# Spondin-1 (Spon1), Rattus norvegicus [P35446]

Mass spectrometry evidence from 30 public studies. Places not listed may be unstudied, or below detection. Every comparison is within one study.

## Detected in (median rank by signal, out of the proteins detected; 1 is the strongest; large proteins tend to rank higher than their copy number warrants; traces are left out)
* cerebrospinal fluid — #230 of 990 (1 study)
* neurointermediate lobe of pituitary — #1200 of 7400 (2 studies, 1200 to 1300)
* lung — #1300 of 5100 (3 studies, 1200 to 1600)
* primitive heart tube — #1900 of 7100 (1 study)
* medial amygdala — #1700 of 4500 (1 study)
* cardiomyocyte-neuron co-culture — #1200 of 2500 (1 study)
* lateral septum — #1500 of 3800 (1 study)
* medial prefrontal cortex — #1800 of 4500 (1 study)
* submandibular gland — #1900 of 4700 (1 study)
* nucleus accumbens — #2200 of 5900 (2 studies, 1800 to 2700)
* kidney — #2500 of 6200 (4 studies, 1700 to 3900)
* frontal cortex — #2800 of 6700 (1 study)
* hippocampus — #2700 of 5600 (5 studies, 1900 to 3100)
* heart primordium — #3200 of 7200 (1 study)
* trigeminal ganglion — #2600 of 4800 (1 study)
* brain — #2400 of 3900 (3 studies, 1900 to 3900)
* spinal cord — #3100 of 6200 (3 studies, 750 to 3800)
* heart — #3600 of 5700 (2 studies, 3200 to 4000)

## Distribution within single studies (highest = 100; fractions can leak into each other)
* lung 100, kidney 65, skeletal muscle 14

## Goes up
* Tbx18 transduction vs GFP transduction — neonatal rat ventricular myocytes in culture — 1.8x (n=5)

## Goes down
* bronchopulmonary dysplasia model with vehicle vs sham — lungs of neonatal rats — 1.5x (n=6)

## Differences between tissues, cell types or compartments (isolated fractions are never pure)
* leg muscle vs kidney — Rattus norvegicus — 4.2x lower (n=4)
* testis vs kidney — Rattus norvegicus — quantified only in kidney (n=4)